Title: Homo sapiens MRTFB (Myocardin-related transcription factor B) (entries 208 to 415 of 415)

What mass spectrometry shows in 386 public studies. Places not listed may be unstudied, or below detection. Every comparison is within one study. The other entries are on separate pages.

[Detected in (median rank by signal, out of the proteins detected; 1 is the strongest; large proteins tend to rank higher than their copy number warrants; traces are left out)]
* SW620 cells [no. 4300 of 7300 (2 studies, 3800 to 4700)]
* iPSC-derived myoblasts [no. 3800 of 5700 (1 study)]
* A549-ACE2 cells (Homo sapiens with Severe acute respiratory syndrome-related coronavirus) [no. 3800 of 5700 (1 study)]
* cerebral organoids [no. 4200 of 6800 (3 studies, 2700 to 4700)]
* induced pluripotent stem cells [no. 4500 of 8000 (5 studies, 3600 to 6600)]
* synovial membrane [no. 4200 of 7000 (1 study)]
* HMC3 cells [no. 4600 of 8100 (2 studies, 3900 to 5300)]
* colorectal tumor [no. 5100 of 10000 (1 study)]
* fibroblasts (Homo sapiens with human cytomegalovirus) [no. 4200 of 6600 (1 study)]
* MDA-MB-231-LM2 cells [no. 3800 of 5600 (1 study)]
* choroid plexus organoids [no. 4100 of 6300 (1 study)]
* NCI-H292 cells [no. 4000 of 6000 (1 study)]
* EA.hy926 cells [no. 4600 of 7900 (2 studies, 4500 to 4600)]
* SW480 cells [no. 4700 of 8200 (4 studies, 3900 to 5600)]
* gastric cancer cell lines [no. 4500 of 7500 (1 study)]
* hippocampal graft (Homo sapiens with Mus musculus) [no. 4500 of 7600 (1 study)]
* GP2d cells [no. 4100 of 6200 (1 study)]
* ovarian tumor [no. 4700 of 8100 (2 studies, 4300 to 5100)]
* LP-1 cells [no. 4700 of 8100 (1 study)]
* AGS cells [no. 4200 of 6400 (2 studies, 3500 to 4900)]
* LS1034 cells [no. 4600 of 7900 (1 study)]
* QBI-293 cells [no. 4400 of 7000 (1 study)]
* iPSC-derived cardiomyocytes [no. 5000 of 8600 (2 studies, 3800 to 6100)]
* iPSC-derived retinal pigment epithelium [no. 4700 of 7600 (1 study)]
* KM12SM cells [no. 4400 of 6700 (1 study)]
* COR-L24 cells [no. 5000 of 8500 (1 study)]
* KM12C cells [no. 4500 of 6800 (1 study)]
* liver endothelial cells [no. 5000 of 8400 (1 study)]
* MIA PaCa-2 cells [no. 4600 of 7000 (1 study)]
* RC-K8 cells [no. 4800 of 7800 (1 study)]
* brain endothelial cells [no. 5100 of 8500 (1 study)]
* cardiac endothelial cells [no. 5000 of 8400 (1 study)]
* RKO cells [no. 4600 of 7000 (1 study)]
* HFFF2 cells [no. 4600 of 6700 (1 study)]
* Flp-In T-REx 293 cells [no. 5100 of 8300 (1 study)]
* cultured cancer cells [no. 5100 of 8300 (1 study)]
* NCI-H1975 cells [no. 5000 of 7900 (1 study)]
* AsPC-1 cells [no. 4700 of 6700 (1 study)]
* prostate cancer organoids [no. 4800 of 7100 (1 study)]
* iPSC-derived dopaminergic neurons [no. 5300 of 8800 (1 study)]
* neural progenitor cells [no. 5000 of 7500 (2 studies, 4700 to 5300)]
* lung endothelial cells [no. 5300 of 8500 (1 study)]
* kidney endothelial cells [no. 5400 of 8500 (1 study)]
* SaOS-2 cells [no. 4900 of 7000 (1 study)]
* THP-1 macrophages (Homo sapiens with Vaccinia virus) [no. 5000 of 7200 (1 study)]
* OV81.2 cells [no. 5000 of 7200 (1 study)]
* cholangiocytes [no. 5100 of 7500 (1 study)]
* SEM cells [no. 5400 of 8100 (1 study)]
* LPS141 cells [no. 5500 of 8200 (1 study)]
* HT-1080 cells [no. 5700 of 8900 (1 study)]
* T-REx-293 cells [no. 6100 of 8900 (1 study)]
* iPSC-derived macrophages [no. 6200 of 9100 (1 study)]

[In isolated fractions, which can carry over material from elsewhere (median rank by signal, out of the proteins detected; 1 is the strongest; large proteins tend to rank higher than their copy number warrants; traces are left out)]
* aorta, anion exchange late peak [no. 300 of 1200 (1 study)]
* iPSC-derived motor neurons, synaptosomes [no. 780 of 3300 (1 study)]
* angular gyrus, sarkosyl-insoluble fraction [no. 1800 of 7500 (1 study)]
* SW480 cells, culture medium [no. 1500 of 5100 (1 study)]

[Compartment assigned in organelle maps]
* nucleus [Flp-In 293 cells, CFBE41o- cells]

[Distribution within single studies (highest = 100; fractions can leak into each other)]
* LCC2 cells 100, HCC70 cells 94, MCF7 cells 93, HCC1187 cells 72, down to BT-549 cells 54
* HT-29 cells 100, induced pluripotent stem cells 50, RKO cells 46
* PF-382 cells 100, BE-13 cells 95, HAL-01 cells 93, 697 cells 93, down to TALL-104 cells 42
* TT cells 100, COR-L24 cells 25, KYSE-270 cells 11, SU.86.86 cells 1
* CAL-33 cells 100, SK-N-AS cells 47, Jurkat cells 45, HEK293T cells 35
* PH5CH hepatocytes 100, HepG2 cells 79, HLF cells 75, Hep3B cells 70, down to PLC/PRF/5 cells 46
* PANC-1 cells 100, Panc 10.05 cells 35, HPAC cells 21, SW1990 cells 21, down to MIA PaCa-2 cells 5
* PH5CH-LTm cells 100, PH5CM-LTb1 cells 96, PH5CH cells 93, HepG2 cells 74, down to PLC/PRF/5 cells 43
* K562 cells 100, NOMO-1 cells 58, MOLM-16 cells 48
* fractions of HEK293T cells: whole 100, microsomes 60, REEP5-positive ER membrane vesicles 48

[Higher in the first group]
* SARS-CoV-2 infection (24 h) vs mock, in human Calu-3 cells: 1.6-fold (n=3)
* FBL knockdown vs scrambled control, 96 h, in cultured human cells: 1.3-fold (n=3)
* embryoid bodies vs iPSCs, in embryoid bodies differentiated from human hi12 iPSCs vs human hi12 induced pluripotent stem cells: 1.5-fold (n=3)
* embryoid body differentiation vs undifferentiated stem cells, in embryoid bodies differentiated from human H9 embryonic stem cells vs human H9 embryonic stem cells: 1.6-fold (n=3)
* embryoid body differentiation vs undifferentiated stem cells, in embryoid bodies differentiated from human HS980 embryonic stem cells vs human HS980 embryonic stem cells: 1.6-fold (n=3)
* Ngn2-induced neurons (18 days) vs hiPSCs, in human hiPSC-derived Ngn2-induced neurons vs human hiPSCs: 2.6-fold (n=2)
* day 1 vs day 0 of neuronal differentiation, in H9 human embryonic stem cells differentiating into induced neurons by NGN2 induction: 1.9-fold (n=2)
* day 2 vs day 0 of neuronal differentiation, in H9 human embryonic stem cells differentiating into induced neurons by NGN2 induction: 2.7-fold (n=2)
* day 4 vs day 0 of neuronal differentiation, in H9 human embryonic stem cells differentiating into induced neurons by NGN2 induction: 3.5-fold (n=2)
* day 6 vs day 0 of neuronal differentiation, in H9 human embryonic stem cells differentiating into induced neurons by NGN2 induction: 4.7-fold (n=2); this study has 3 more such comparisons
* day 17 of differentiation vs day 0, in human induced pluripotent stem cells differentiated into keratinocytes in culture: 1.9-fold (n=5)
* day 3 of neuronal differentiation vs undifferentiated iPSCs, in human KOLF2.1J iPSCs differentiated into neurons in culture: 1.7-fold (n=5)
* apalutamide-resistant vs parental, in human LNCaP prostate cancer cells grown as 3D organoids in matrix: 2-fold (n=4)
* long-term zinc treatment vs untreated, in human PC-3 prostate cancer cells: 1.7-fold (n=3)
* doxycycline-induced EWSR1-FLI1 knockdown vs untreated, in human POE Ewing sarcoma cells with doxycycline-inducible EWSR1-FLI1 shRNA: 1.8-fold (n=3)
* 4 days vs 0 min of differentiation, in human pluripotent stem cells differentiating into cerebral organoids: 1.6-fold (n=4)
* 8 days vs 0 min of differentiation, in human pluripotent stem cells differentiating into cerebral organoids: 1.8-fold (n=4)
* PMA-differentiated M0 macrophages vs undifferentiated THP-1 monocytes, in PMA-differentiated human THP-1 macrophages vs human THP-1 cells: 1.7-fold (n=3)
* 2% DMSO vs N2B27 medium without DMSO, in human naive pluripotent stem cells differentiated in 2D culture toward trophectoderm: 1.8-fold

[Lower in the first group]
* 22Rv1 prostate cancer cells vs benign RWPE-1 cells, both in MEM, in human 22Rv1 prostate cancer cells vs human RWPE-1 benign prostate epithelial cells: 1.6-fold (n=3)
* PR8 wild-type influenza A virus infection vs mock, in human A549 cells: 1.5-fold (n=6)
* NS1 G184R vs NS1 G184 virus (F103/M106 background), in human A549 cells: 1.6-fold (n=6)
* osteogenic induction for 14 days vs growth medium (day 0), mock control cells, in human ASC/TERT1 adipose-derived mesenchymal stem cells carrying an empty vector: 1.6-fold (n=3)
* SARS-CoV-2 infection vs mock, both vehicle-treated, in primary normal human bronchial epithelial cells (NHBE) grown in culture: 1.5-fold (n=6)
* cortical organoids (BrainPhys medium) vs undifferentiated iPSCs, in 10-week cortical organoids differentiated from human induced pluripotent stem cells vs human induced pluripotent stem cells (UCLiOO017-A-1 line): 2.2-fold (n=3)
* covalent PIN1 inhibitor CL41 vs DMSO, in cultured human cells: 1.3-fold (n=2)
* orthochromatic stage vs polychromatophilic stage, in FACS-sorted erythroid cells from in vitro differentiation of human CD34+ hematopoietic stem and progenitor cells: 2-fold (n=4)
* gefitinib-resistant HCC827/GR vs parental HCC827, in human HCC827 lung adenocarcinoma cells: 1.7-fold (n=3)
* COX6B1 knockout vs wild type, in human HEK293 cells: 1.6-fold (n=3)
* hypoxia (1% O2, 1 week) vs normoxia (21% O2), in human HEK293 wild-type cells: 2.2-fold (n=3)
* MG132 vs DMSO in complete medium, in human HEK293T cells: 1.6-fold (n=4)
* MLN4924 vs DMSO in complete medium, in human HEK293T cells: 1.7-fold (n=4)
* MG132 vs DMSO in cysteine-free medium, in human HEK293T cells: 1.7-fold (n=4)
* narciclasine (24 h) vs DMSO, in human HMC3 microglial cells: 1.6-fold (n=3)
* Torin2 (24 h) vs DMSO, in human HMC3 microglial cells: 1.7-fold (n=3)
* day 7 of differentiation vs day 0 iPSCs, in human Ff-I01 iPSCs differentiated into hepatocyte-like cells in 2D culture: 2.4-fold (n=3)
* day 9 of differentiation vs day 0 iPSCs, in human Ff-I01 iPSCs differentiated into hepatocyte-like cells in 2D culture: 2.7-fold (n=3)
* CDS2 knockout vs control sgRNA, in human K562 leukemia cells: 1.6-fold (n=4)
* imatinib-resistant ImR vs parental K562, both drug-free, in human K562 chronic myeloid leukemia cells and their imatinib-resistant derivative ImR: 1.5-fold (n=4)
* tamoxifen-resistant (TAMR) cells with 4-hydroxytamoxifen vs parental cells in normal medium, in human MCF7 breast cancer cells: 1.5-fold (n=3)
* palbociclib (7 days) vs DMSO, in serum-containing medium, in human MDA-MB-231 breast cancer cells: 1.4-fold (n=2)
* palbociclib (7 days) vs DMSO, serum-free medium for the last 24 h, in human MDA-MB-231 breast cancer cells: 1.4-fold (n=3)
* doxycycline-induced EWSR1-FLI1 knockdown vs untreated, in human MHH-ES-1 Ewing sarcoma cells with doxycycline-inducible EWSR1-FLI1 shRNA: 3.4-fold (n=3)
* PRLX-93936 (500 nM, 10 h) vs DMSO, in human PANC-1 pancreatic cancer cells: 1.6-fold (n=3)
* 500 nM brequinar (7 days) vs DMSO, in human PaTu-8902 pancreatic cancer cells: 1.7-fold (n=3)
* 5 uM brequinar (7 days) vs DMSO, in human PaTu-8902 pancreatic cancer cells: 1.6-fold (n=3)
* 5 uM brequinar (24 h) vs DMSO, in human PaTu-8988T pancreatic cancer cells: 1.6-fold (n=3)
* miR-143 mimic vs scrambled control miRNA, in primary human retinal endothelial cells: 1.7-fold (n=4)
* palbociclib 6 days vs 2 days, in human RPE1 cells arrested in G1 with palbociclib: 1.6-fold (n=3)
* 2 days after wounding vs 1 day after wounding, in full-thickness skin biopsies from leg wounds of healthy older adults: 1.8-fold (n=14)
* 7 days after wounding vs 1 day after wounding, in full-thickness skin biopsies from leg wounds of healthy older adults: 1.8-fold (n=14)
* hypoxia vs normoxia, both at pH 6.4, in human SW1222 colorectal cancer cells: 1.9-fold (n=3)
* acidic pH 6.4 vs pH 7.4, both in hypoxia, in human SW1222 colorectal cancer cells: 1.6-fold (n=3)

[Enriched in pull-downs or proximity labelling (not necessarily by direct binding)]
* BirA*-TLK2 pull-down vs BirA* alone, in streptavidin pull-downs of biotinylated proteins from human AD-293 cells transiently expressing BirA* fusions, grown with biotin: 7.2-fold (n=9)
* EIF4A2-BirA-FLAG BioID vs empty BirA-FLAG BioID, in human cells expressing BirA-FLAG fusion proteins, biotin-labelled proteins: 2-fold (n=2)
* EIF4A2-BirA-FLAG BioID vs EGFP-BirA-FLAG BioID, in human cells expressing BirA-FLAG fusion proteins, biotin-labelled proteins: 3-fold (n=2)
* PLK1-3HA pull-down vs control pull-down, in anti-HA pull-downs from human cultured cells arrested in mitosis with nocodazole and treated with BI-2536: 8.1-fold (n=6)
* UXT BioID vs EGFP BioID, with FBS, in streptavidin pull-downs of BioID-labelled proteins from human Flp-In T-REx 293 cells: 3.2-fold (n=3)
* FLAG-MAPK1 pull-down vs empty vector pull-down, in anti-FLAG pull-downs from human HCT116 colon cancer cells: 12-fold (n=6)
* BirA*-FLAG-HDLBP induced (doxycycline) vs uninduced, both with biotin, in streptavidin pull-downs of biotinylated proteins from human HEK293 Flp-In T-REx cells carrying BirA*-FLAG-HDLBP: 11-fold (n=2)
* GNL3-BirA BioID (doxycycline + biotin) vs doxycycline only, in streptavidin pull-downs of biotinylated proteins from human HEK293 Flp-In T-REx cells carrying doxycycline-inducible GNL3-BirA-FLAG: quantified only in GNL3 BioID (n=3)
* BirA*-LSD1 pull-down vs BirA*-NLS, in streptavidin pull-downs from human HEK293T cells transiently expressing BirA* fusion proteins: 7.7-fold (n=3)
* HDAC1-BirA* pull-down vs BirA*-NLS, in streptavidin pull-downs from human HEK293T cells transiently expressing BirA* fusion proteins: 9.6-fold (n=3)
* BirA*-CoREST1 pull-down vs BirA*-NLS, in streptavidin pull-downs from human HEK293T cells transiently expressing BirA* fusion proteins: 7.1-fold (n=3)
* BirA*-PHF21A pull-down vs BirA*-NLS, in streptavidin pull-downs from human HEK293T cells transiently expressing BirA* fusion proteins: 7.7-fold (n=3)
* Myc-BirA*-PARP-7 proximity labeling vs GFP-PARP-7 control, in NeutrAvidin pull-downs of biotinylated proteins from human HEK293T cells overexpressing PARP-7 fusion proteins: quantified only in BirA*-PARP-7 (n=2)
* APEX2-HspB2 with equimolar HspB3 vs APEX2-NLS control, in streptavidin pull-downs of biotinylated proteins from human HEK293T cells: 4.9-fold (n=2)
* TRMT112-BirA* pull-down vs BirA* alone, in BioID streptavidin pull-downs from human HEK293T cells: 5.3-fold (n=5)
* FLAG-MAPK1 pull-down vs empty vector pull-down, in anti-FLAG pull-downs from human HKE3 colon cancer cells: 4.7-fold (n=6)
* BirA*-OPTN pull-down vs BirA* alone, in streptavidin pull-downs from human hTERT RPE-1 cells after biotin labelling: 4.2-fold (n=3)
* OPTN E50K-BirA* pull-down vs BirA* alone, in streptavidin pull-downs from human hTERT RPE-1 cells after biotin labelling: 2.6-fold (n=2)
* BirA-YAP pull-down vs BirA empty, in streptavidin BioID pull-downs from human LX-2 hepatic stellate cells: 2.7-fold (n=3)
* BirA-TAZ pull-down vs BirA empty, in streptavidin BioID pull-downs from human LX-2 hepatic stellate cells: 2.4-fold (n=3)
* BirA-KINDLIN3 vs wild type, both with biotin, in streptavidin pull-downs from human NB4 promyelocytic leukemia cells differentiated with ATRA for 7 days: quantified only in BirA-KINDLIN3 + biotin (n=3)
* BirA-KINDLIN3 vs wild type, both without added biotin, in streptavidin pull-downs from human NB4 promyelocytic leukemia cells differentiated with ATRA for 7 days: quantified only in BirA-KINDLIN3 no biotin (n=3)
* MX2-TurboID fusion vs TurboID released from MX2 (T2A control), both infected with HSV-1, in streptavidin pull-downs of biotinylated proteins from human U87-MG cells expressing doxycycline-induced MX2 constructs with TurboID: quantified only in MX2 HSV-1 (n=4)

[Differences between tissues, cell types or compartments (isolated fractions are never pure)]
* fibroblasts vs iPSCs, in Homo sapiens: 1.3-fold higher (n=3)
* microsomes vs cell lysate, in human HEK293T cells expressing cleavable epitope-tagged REEP5: 1.7-fold lower (n=3)
* HT-29 cells vs iPSCs, in Homo sapiens: 1.9-fold higher (n=3)

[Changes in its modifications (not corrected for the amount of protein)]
* K276 acetylation (Q9ULH7): HDAC3 knockout with catalytically inactive HDAC3 vs wild type, in human HAP1 cells: 1.7-fold lower (n=3)
* S209 phosphorylation (Q9ULH7): 30 min anti-IgM stimulation vs unstimulated, both with DMSO solvent, in human BL-2 Burkitt lymphoma cells: 2.5-fold higher (n=2)
* S209 phosphorylation (Q9ULH7): 10% serum (10 min) vs untreated, in human cardiac myocytes (HCM) in culture: 600-fold higher (n=4)
* S209 phosphorylation (Q9ULH7): 10% serum (10 min) vs untreated, in human DLD-1 cells: 3.3-fold higher (n=4)
* S209 phosphorylation (Q9ULH7): 10% serum (10 min) vs untreated, in human HaCaT cells: 450-fold higher (n=4)
* S209 phosphorylation (Q9ULH7): 10% serum (10 min) vs untreated, in human ML-1 cells: 760-fold higher (n=4)
* S209 phosphorylation (Q9ULH7): vvDD-IL2 vaccinia virus infection vs mock, in human PANC-1 pancreatic carcinoma cells: 1.7-fold higher (n=4)
* S211 phosphorylation (Q9ULH7): hypoxia and glucose deprivation vs normoxia and glucose-replete, in human 5637 bladder cancer cells: 2.6-fold higher (n=3)
* S211 phosphorylation (Q9ULH7): 30 min anti-IgM stimulation vs unstimulated, both with DMSO solvent, in human BL-2 Burkitt lymphoma cells: 1.7-fold higher (n=2)
* S211 phosphorylation (Q9ULH7): 10% serum (10 min) vs untreated, in human BT-474 cells: 1.7-fold higher (n=4)
* S211 phosphorylation (Q9ULH7): 10% serum (10 min) vs untreated, in human cardiac myocytes (HCM) in culture: 1.7-fold higher (n=4)
* S211 phosphorylation (Q9ULH7): 10% serum (10 min) vs untreated, in human DLD-1 cells: 1.6-fold higher (n=4)
* S211 phosphorylation (Q9ULH7): 10% serum (10 min) vs untreated, in human HaCaT cells: 1.6-fold higher (n=4)
* S211 phosphorylation (Q9ULH7): MRTX1257 (24 h) vs DMSO, in human SW837 colorectal cancer cells: 1.4-fold lower (n=4)
* S211 phosphorylation (Q9ULH7): trametinib (1 µM, 2 h) vs DMSO, in human WM239a melanoma cells stably expressing BRAF V600E: 2.6-fold lower (n=4)
* S225 phosphorylation (Q9ULH7): Salmonella infection (30 min) vs uninfected, in human HCT116 cells: 2.2-fold higher (n=3)
* S409 phosphorylation (Q9ULH7): vvDD-IL2 vaccinia virus infection vs mock, in human PANC-1 pancreatic carcinoma cells: 1.8-fold lower (n=4)
* S541 phosphorylation (Q9ULH7): 10% serum (10 min) vs untreated, in human ML-1 cells: 18-fold higher (n=4)
* S543 phosphorylation (Q9ULH7): 10% serum (10 min) vs untreated, in human cardiac myocytes (HCM) in culture: 2.4-fold higher (n=4)
* S543 phosphorylation (Q9ULH7): 8 days vs 0 min of differentiation, in human pluripotent stem cells differentiating into cerebral organoids: 1.4-fold higher (n=4)
* S66 phosphorylation (Q9ULH7): HBSS starvation (1 h) vs fed DMEM, in human A549 cells: 2.4-fold higher (n=6)
* S66 phosphorylation (Q9ULH7): 30 min anti-IgM stimulation vs unstimulated, both with DMSO solvent, in human BL-2 Burkitt lymphoma cells: 2.9-fold higher (n=2)
* S66 phosphorylation (Q9ULH7): 10% serum (10 min) vs untreated, in human BT-474 cells: 4.2-fold higher (n=4)
* S66 phosphorylation (Q9ULH7): 10% serum (10 min) vs untreated, in human cardiac myocytes (HCM) in culture: 1.8-fold higher (n=4)
* S66 phosphorylation (Q9ULH7): 10% serum (10 min) vs untreated, in human DLD-1 cells: 8.1-fold higher (n=4)
* S66 phosphorylation (Q9ULH7): MRTX1257 (24 h) vs DMSO, in human NCI-H358 lung cancer cells: 3.1-fold lower (n=4)
* S66 phosphorylation (Q9ULH7): 10% serum (10 min) vs untreated, in human HaCaT cells: 12-fold higher (n=4)
* S66 phosphorylation (Q9ULH7): Salmonella infection for 2 h vs 30 min, in human HCT116 cells: 1.9-fold lower (n=3)
* S66 phosphorylation (Q9ULH7): 10% serum (10 min) vs untreated, in human HepG2 cells: 10-fold higher (n=4)
* S66 phosphorylation (Q9ULH7): EGF 5 nM (10 min) vs unstimulated in LTED cells, in human MCF7 breast cancer cells: 25-fold higher (n=3)
* S66 phosphorylation (Q9ULH7): MRTX1257 (24 h) vs DMSO, in human MIA PaCa-2 pancreatic cancer cells: 1.9-fold lower (n=4)
* S66 phosphorylation (Q9ULH7): 10% serum (10 min) vs untreated, in human MIA PaCa-2 cells: 1.6-fold higher (n=4)
* S66 phosphorylation (Q9ULH7): 10% serum (10 min) vs untreated, in human ML-1 cells: 4.9-fold higher (n=4)
* S66 phosphorylation (Q9ULH7): brigatinib (2.5 µM, 1 h) vs untreated, in human OVCAR-8 ovarian cancer cells: 3.1-fold lower (n=3)
* S66 phosphorylation (Q9ULH7): brigatinib (2.5 µM, 24 h) vs untreated, in human OVCAR-8 ovarian cancer cells: 2.9-fold lower (n=3)
* S66 phosphorylation (Q9ULH7): copanlisib plus subasumstat (24 h) vs vehicle control (24 h), in human pancreatic ductal adenocarcinoma cells: 2.1-fold lower (n=3)
* S66 phosphorylation (Q9ULH7): DYRK1A(WT)-SFB overexpression vs parental, in human RPE-1 retinal pigment epithelial cells: 1.3-fold lower (n=4)
* S66 phosphorylation (Q9ULH7): kinase-dead DYRK1A(K188R)-SFB vs wild-type DYRK1A-SFB overexpression, in human RPE-1 retinal pigment epithelial cells: 1.7-fold higher (n=4)
* S66 phosphorylation (Q9ULH7): 2 µM rosiglitazone vs solvent control, in differentiated human SGBS adipocytes at day 12: quantified only in rosiglitazone (n=4)
* S66 phosphorylation (Q9ULH7): insulin (10 nM, 15 min) vs unstimulated, in human SH-SY5Y neuroblastoma cells, serum-starved for 4 h: 3.5-fold higher (n=5)
* S66 phosphorylation (Q9ULH7): IGF-1 (10 nM, 15 min) vs unstimulated, in human SH-SY5Y neuroblastoma cells, serum-starved for 4 h: 3.6-fold higher (n=6)
* S66 phosphorylation (Q9ULH7): 1Ins analog (10 nM, 15 min) vs unstimulated, in human SH-SY5Y neuroblastoma cells, serum-starved for 4 h: 5.9-fold higher (n=6)
* S66 phosphorylation (Q9ULH7): MRTX1257 (24 h) vs DMSO, in human SW837 colorectal cancer cells: 1.7-fold lower (n=4)
* S66 phosphorylation (Q9ULH7): hypoxia and glucose deprivation vs normoxia and glucose-replete, in human T24 bladder cancer cells: 4.2-fold lower (n=3)
* S66 phosphorylation (Q9ULH7): 1 µM ALGERNON (72 h) vs untreated, in human U251 glioblastoma cells: 3-fold higher (n=4)
* S66 phosphorylation (Q9ULH7): trametinib (1 µM, 2 h) vs DMSO, in human WM239a melanoma cells stably expressing BRAF V600E: 13-fold lower (n=4)
* S66 phosphorylation (Q9ULH7): 100 nM trametinib (2 h) vs DMSO, in human WM239a melanoma cells stably transfected with empty vector: 20-fold lower (n=4)
* S921 phosphorylation (Q9ULH7): 30 min anti-IgM stimulation vs unstimulated, both with DMSO solvent, in human BL-2 Burkitt lymphoma cells: 2.4-fold higher (n=2)
* S921 phosphorylation (Q9ULH7): 10% serum (10 min) vs untreated, in human BT-474 cells: 1.8-fold higher (n=4)
* S921 phosphorylation (Q9ULH7): 10% serum (10 min) vs untreated, in human cardiac myocytes (HCM) in culture: 6.6-fold higher (n=4)
* S921 phosphorylation (Q9ULH7): 10% serum (10 min) vs untreated, in human ML-1 cells: 2.1-fold higher (n=4)
* S921 phosphorylation (Q9ULH7): DYRK1B-SFB overexpression (doxycycline, 36 h) vs DYRK1B control line, in human RPE1 epithelial cells: 2-fold higher (n=2)
* S921 phosphorylation (Q9ULH7): DYRK1A(WT)-SFB overexpression vs parental, in human RPE-1 retinal pigment epithelial cells: 1.7-fold lower (n=4)
* S921 phosphorylation (Q9ULH7): kinase-dead DYRK1A(K188R)-SFB vs wild-type DYRK1A-SFB overexpression, in human RPE-1 retinal pigment epithelial cells: 2-fold higher (n=4)
* S921 phosphorylation (Q9ULH7): LB-100 (4 µM, 12 h) vs untreated, in human SW-480 colorectal adenocarcinoma cells: 1.7-fold higher (n=4)
* S921 phosphorylation (Q9ULH7): trametinib (1 µM, 2 h) vs DMSO, in human WM239a melanoma cells stably expressing BRAF V600E: 2.9-fold lower (n=4)
* T108 phosphorylation (Q9ULH7): 10% serum (10 min) vs untreated, in human BT-474 cells: 4.5-fold lower (n=4)
* T370 phosphorylation (Q9ULH7): 10% serum (10 min) vs untreated, in human ML-1 cells: 3.5-fold higher (n=4)
* T51 phosphorylation (Q9ULH7): 10% serum (10 min) vs untreated, in human BT-474 cells: 3.8-fold lower (n=4)
* T51 phosphorylation (Q9ULH7): 10% serum (10 min) vs untreated, in human cardiac myocytes (HCM) in culture: 3.6-fold lower (n=4)
* T841 phosphorylation (Q9ULH7): 10% serum (10 min) vs untreated, in human cardiac myocytes (HCM) in culture: 9.5-fold higher (n=4)
* T841 phosphorylation (Q9ULH7): 10% serum (10 min) vs untreated, in human DLD-1 cells: 4.9-fold higher (n=4)